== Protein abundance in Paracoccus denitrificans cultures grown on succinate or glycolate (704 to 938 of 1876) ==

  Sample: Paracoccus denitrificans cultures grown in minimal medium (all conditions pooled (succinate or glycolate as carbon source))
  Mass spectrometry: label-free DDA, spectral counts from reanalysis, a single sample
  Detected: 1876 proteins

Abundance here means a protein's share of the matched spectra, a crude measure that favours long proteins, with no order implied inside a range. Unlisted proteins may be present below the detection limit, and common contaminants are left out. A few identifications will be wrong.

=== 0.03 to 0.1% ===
  acpP – Acyl carrier protein
  aroC – Chorismate synthase
  aroE – Shikimate dehydrogenase (NADP(+))
  betI – HTH-type transcriptional regulator BetI
  ccmE – Cytochrome c-type biogenesis protein CcmE
  cpoB – Cell division coordinator CpoB
  ctaG – Cytochrome c oxidase assembly protein CtaG
  dapF – Diaminopimelate epimerase
  dctA – C4-dicarboxylate transport protein
  ddl – D-alanine--D-alanine ligase
  dnaJ – Chaperone protein DnaJ
  dut – Deoxyuridine 5'-triphosphate nucleotidohydrolase
  engB – Probable GTP-binding protein EngB
  folE2 – GTP cyclohydrolase FolE2
  ftsY – Signal recognition particle receptor FtsY
  glgA – Glycogen synthase
  gloB – Hydroxyacylglutathione hydrolase
  gmk – Guanylate kinase
  gph – Phosphoglycolate phosphatase
  gpsA – Glycerol-3-phosphate dehydrogenase [NAD(P)+]
  gpt – Xanthine-guanine phosphoribosyltransferase
  grpE – Protein GrpE
  gshB – Glutathione synthetase
  hfq – RNA-binding protein Hfq
  hslV – ATP-dependent protease subunit HslV
  hutU – Urocanate hydratase
  kynU – Kynureninase
  lexA – LexA repressor
  lpxK – Tetraacyldisaccharide 4'-kinase
  miaB – tRNA-2-methylthio-N(6)-dimethylallyladenosine synthase
  minE – Cell division topological specificity factor
  mltG – Endolytic murein transglycosylase
  moaC – Cyclic pyranopterin monophosphate synthase
  murG – UDP-N-acetylglucosamine--N-acetylmuramyl-(pentapeptide) pyrophosphoryl-undecaprenol N-acetylglucosamine transferase
  murI – Glutamate racemase
  mutM – Formamidopyrimidine-DNA glycosylase
  Pden_0006 – Chromosome partitioning protein ParA
  Pden_0046 – Two component transcriptional regulator, winged helix family
  Pden_0087 – Acylneuraminate cytidylyltransferase
  Pden_0193 – TRAP dicarboxylate transporter-DctP subunit
  Pden_0197 – 3-hydroxyacyl-CoA dehydrogenase
  Pden_0230 – Luciferase family protein
  Pden_0231 – Transcriptional regulator, LysR family
  Pden_0255 – Uncharacterized protein
  Pden_0507 – Chaperone DnaJ domain protein
  Pden_0512 – Sarcosine oxidase subunit beta
  Pden_0541 – Pyruvate, phosphate dikinase
  Pden_0544 – Dihydropteroate synthase
  Pden_0590 – Membrane protein involved in aromatic hydrocarbon degradation
  Pden_0599 – DUF1330 domain-containing protein
  Pden_0654 – DUF2849 domain-containing protein
  Pden_0720 – NADH:flavin oxidoreductase/NADH oxidase
  Pden_0828 – Hydratase/decarboxylase
  Pden_0896 – DUF4167 domain-containing protein
  Pden_0931 – Extracellular solute-binding protein, family 5
  Pden_0935 – Glyoxalase/bleomycin resistance protein/dioxygenase
  Pden_0945 – Substrate-binding region of ABC-type glycine betaine transport system
  Pden_0952 – DSBA oxidoreductase
  Pden_0958 – Poly(R)-hydroxyalkanoic acid synthase, class I
  Pden_1183 – Transcriptional regulator, GntR family
  Pden_1234 – Capsule polysaccharide export protein-like protein
  Pden_1237 – SseB protein N-terminal domain-containing protein
  Pden_1258 – ABC transporter related protein
  Pden_1267 – NADH:ubiquinone oxidoreductase 17.2 kD subunit
  Pden_1273 – Lipid A biosynthesis acyltransferase
  Pden_1389 – Alcohol dehydrogenase, zinc-binding domain protein
  Pden_1400 – GTP pyrophosphokinase rsh
  Pden_1417 – Sec translocon accessory complex subunit YajC
  Pden_1418 – Nucleoside triphosphate pyrophosphohydrolase
  Pden_1667 – ABC transporter related protein
  Pden_1668 – ABC transporter related protein
  Pden_1676 – 5-dehydro-2-deoxygluconokinase
  Pden_1684 – Monosaccharide ABC transporter substrate-binding protein, CUT2 family
  Pden_1717 – Amino acid/amide ABC transporter substrate-binding protein, HAAT family
  Pden_1719 – AMP-dependent synthetase and ligase
  Pden_1740 – GapR-like DNA-binding domain-containing protein
  Pden_1747 – ABC transporter related protein
  Pden_1792 – Ribonuclease
  Pden_1810 – SRPBCC family protein
  Pden_1818 – Aminotransferase
  Pden_1821 – Cytoskeleton protein RodZ-like C-terminal domain-containing protein
  Pden_1826 – Ferredoxin
  Pden_1839 – ABC transporter related protein
  Pden_1850 – Putative transcriptional regulator, Crp/Fnr family
  Pden_1855 – ABC transporter related protein
  Pden_1877 – Single-stranded-DNA-specific exonuclease RecJ
  Pden_1895 – DUF177 domain-containing protein
  Pden_1924 – ATP phosphoribosyltransferase regulatory subunit
  Pden_1927 – DUF4177 domain-containing protein
  Pden_1944 – Peptidyl-dipeptidase Dcp, Metallo peptidase, MEROPS family M03A
  Pden_1954 – SAM-dependent methyltransferase
  Pden_1958 – UPF0262 protein Pden_1958
  Pden_1960 – DUF2948 family protein
  Pden_1963 – Plasmid maintenance system antidote protein, XRE family
  Pden_1978 – Periplasmic binding protein/LacI transcriptional regulator
  Pden_1980 – Molybdopterin binding domain
  Pden_1981 – GCN5-related N-acetyltransferase
  Pden_1983 – Uncharacterized protein
  Pden_1989 – AFG1-family ATPase
  Pden_2002 – Lipid A ABC exporter family, fused ATPase and inner membrane subunits
  Pden_2014 – ABC transporter related protein
  Pden_2034 – Toluene tolerance family protein
  Pden_2043 – GcrA cell cycle regulator
  Pden_2103 – Ureidoglycolate hydrolase
  Pden_2105 – Transcriptional regulator, GntR family
  Pden_2119 – Glucose-1-phosphate thymidylyltransferase
  Pden_2126 – Capsule polysaccharide export protein-like protein
  Pden_2128 – SnoaL-like domain-containing protein
  Pden_2141 – Molybdopterin molybdenumtransferase
  Pden_2164 – GatB/Yqey domain protein
  Pden_2178 – methylmalonyl-CoA epimerase
  Pden_2204 – Uncharacterized protein
  Pden_2215 – Ribosomal large subunit pseudouridine synthase D
  Pden_2315 – Mammalian cell entry related domain protein
  Pden_2333 – DUF4202 domain-containing protein
  Pden_2367 – alcohol dehydrogenase
  Pden_2374 – Two component transcriptional regulator, winged helix family
  Pden_2472 – Probable sugar-binding periplasmic protein
  Pden_2478 – Putative transcriptional regulator, Crp/Fnr family
  Pden_2529 – Corrinoid adenosyltransferase
  Pden_2538 – Precorrin-6y C5,15-methyltransferase (Decarboxylating), CbiE subunit
  Pden_2560 – Enoyl-CoA hydratase/isomerase
  Pden_2564 – Amino acid adenylation domain
  Pden_2578 – L,D-TPase catalytic domain-containing protein
  Pden_2588 – Transcriptional regulator, MarR family
  Pden_2603 – PTS IIA-like nitrogen-regulatory protein PtsN
  Pden_2653 – Efflux transporter, RND family, MFP subunit
  Pden_2659 – Murein endopeptidase, Metallo peptidase, MEROPS family M74
  Pden_2671 – Amidase
  Pden_2709 – Saccharopine dehydrogenase
  Pden_2716 – DUF3035 domain-containing protein
  Pden_2735 – Glycerophosphoryl diester phosphodiesterase
  Pden_2752 – Transcriptional regulator, GntR family
  Pden_2762 – Pyridoxal phosphate homeostasis protein
  Pden_2764 – DUF3576 domain-containing protein
  Pden_2797 – tRNA threonylcarbamoyladenosine biosynthesis protein TsaE
  Pden_2820 – RNA polymerase sigma factor
  Pden_2870 – Acetyl-CoA acetyltransferase
  Pden_2885 – Serine acetyltransferase
  Pden_2917 – 8-amino-7-oxononanoate synthase
  Pden_2950 – DUF2927 domain-containing protein
  Pden_2958 – Transcriptional regulator, BadM/Rrf2 family
  Pden_2959 – Serine aminopeptidase S33 domain-containing protein
  Pden_2984 – Methyltransferase type 11
  Pden_3047 – Transcriptional regulator, MarR family
  Pden_3206 – Transcriptional regulator, GntR family
  Pden_3227 – L-carnitine dehydratase/bile acid-inducible protein F
  Pden_3230 – AMP-dependent synthetase and ligase
  Pden_3248 – Regulatory protein, IclR
  Pden_3424 – Dihydrodipicolinate synthetase
  Pden_3540 – TRAP dicarboxylate transporter-DctP subunit
  Pden_3588 – Amidohydrolase
  Pden_3625 – AAA ATPase
  Pden_3648 – Nucleoid-associated protein Pden_3648
  Pden_3652 – ABC transporter related protein
  Pden_3662 – Riboflavin biosynthesis protein
  Pden_3669 – NADPH-glutathione reductase
  Pden_3688 – Propionyl-CoA carboxylase beta chain
  Pden_3689 – Alanine racemase
  Pden_3697 – Thiamine monophosphate synthase
  Pden_3705 – Amino acid ABC transporter substrate-binding protein, PAAT family
  Pden_3792 – DSBA oxidoreductase
  Pden_3795 – Chitooligosaccharide deacetylase
  Pden_3809 – Delta-aminolevulinic acid dehydratase
  Pden_3822 – 2-hydroxychromene-2-carboxylate isomerase
  Pden_3871 – Gamma-glutamyl kinase
  Pden_3877 – Uncharacterized peroxidase-related enzyme
  Pden_3879 – GCN5-related N-acetyltransferase
  Pden_3880 – chorismate mutase
  Pden_3887 – Chromosome partitioning protein
  Pden_3888 – Transcriptional regulator, Fis family
  Pden_3897 – Deoxyribose-phosphate aldolase
  Pden_3898 – Aldehyde dehydrogenase (NAD(+))
  Pden_3901 – ATPase associated with various cellular activities, AAA_3
  Pden_3910 – Endoribonuclease L-PSP
  Pden_3938 – histidine kinase
  Pden_3946 – Phospholipase/Carboxylesterase
  Pden_3980 – NUDIX hydrolase
  Pden_4015 – Linocin_M18 bacteriocin protein
  Pden_4024 – Beta-lactamase hydrolase-like protein phosphatase-like domain-containing protein
  Pden_4033 – Cell shape-determining protein MreC
  Pden_4041 – Arsenate reductase related protein
  Pden_4061 – Squalene/phytoene synthase
  Pden_4065 – Uncharacterized protein
  Pden_4066 – ABC transporter related protein
  Pden_4071 – NADPH-dependent FMN reductase
  Pden_4100 – Lipoprotein
  Pden_4128 – histidine kinase
  Pden_4139 – Putative ferric uptake regulator, Fur family
  Pden_4142 – Pseudouridine synthase
  Pden_4190 – sn-glycerol-3-phosphate-binding periplasmic protein UgpB
  Pden_4294 – NmrA family protein
  Pden_4295 – DNA 3'-5' helicase
  Pden_4309 – Acetyl-CoA hydrolase
  Pden_4344 – Sulfate ABC transporter, periplasmic sulfate-binding protein
  Pden_4350 – Periplasmic glucan biosynthesis protein, MdoG
  Pden_4401 – Uncharacterized protein UPF0065
  Pden_4404 – Uncharacterized protein UPF0065
  Pden_4412 – glutaryl-CoA dehydrogenase (ETF)
  Pden_4473 – Peptidase M23B
  Pden_4502 – ABC polyamine transporter, periplasmic substrate-binding protein
  Pden_4509 – YmdB family metallophosphoesterase
  Pden_4592 – Uncharacterized peroxidase-related enzyme
  Pden_4630 – Transcriptional regulator, TetR family
  Pden_4645 – Transcriptional regulator, TetR family
  Pden_4666 – 2-dehydro-3-deoxy-L-arabinonate dehydratase
  Pden_4684 – Butyryl-CoA:acetate CoA transferase
  Pden_4690 – Phosphatidyl-N-methylethanolamine N-methyltransferase
  Pden_4771 – Monosaccharide ABC transporter substrate-binding protein, CUT2 family
  Pden_4829 – Periplasmic binding protein
  Pden_4867 – Dihydrodipicolinate synthase
  Pden_4931 – Alcohol dehydrogenase, zinc-binding domain protein
  Pden_5023 – NAD-dependent epimerase/dehydratase
  pdxJ – Pyridoxine 5'-phosphate synthase
  pncB – Nicotinate phosphoribosyltransferase
  prmC – Release factor glutamine methyltransferase
  proB – Glutamate 5-kinase
  psuG – Pseudouridine-5'-phosphate glycosidase
  purE – N5-carboxyaminoimidazole ribonucleotide mutase
  purN – Phosphoribosylglycinamide formyltransferase
  ribA – GTP cyclohydrolase-2
  rnc – Ribonuclease 3
  rph – Ribonuclease PH
  rpiA – Ribose-5-phosphate isomerase A
  rplU – Large ribosomal subunit protein bL21
  rsmH – Ribosomal RNA small subunit methyltransferase H
  secF – Protein-export membrane protein SecF
  trmB – tRNA (guanine-N(7)-)-methyltransferase
  trmFO – Methylenetetrahydrofolate--tRNA-(uracil-5-)-methyltransferase TrmFO
  trmJ – tRNA (cytidine/uridine-2'-O-)-methyltransferase TrmJ
  trpA – Tryptophan synthase alpha chain
  trpC – Indole-3-glycerol phosphate synthase
  ttcA – tRNA-cytidine(32) 2-sulfurtransferase
  uvrB – UvrABC system protein B
  znuA – High-affinity zinc uptake system protein ZnuA